## LOC100785795 (Altered inheritance of mitochondria protein 32), Glycine max

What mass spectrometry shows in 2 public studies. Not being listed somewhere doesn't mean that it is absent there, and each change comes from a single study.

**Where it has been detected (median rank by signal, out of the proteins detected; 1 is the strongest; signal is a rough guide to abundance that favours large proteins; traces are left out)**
• leaf	#5000 of 7200 (1 study)

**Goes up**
• flooding (2 days) vs non-flooded, in wild type [roots including hypocotyl of 4-day-old soybean seedlings, cultivar Enrei]: 4.4× (n=3)
• flooding (2 days) vs non-flooded, in mutant line [roots including hypocotyl of 4-day-old soybean seedlings, flooding-tolerant mutant line]: 9.5× (n=3)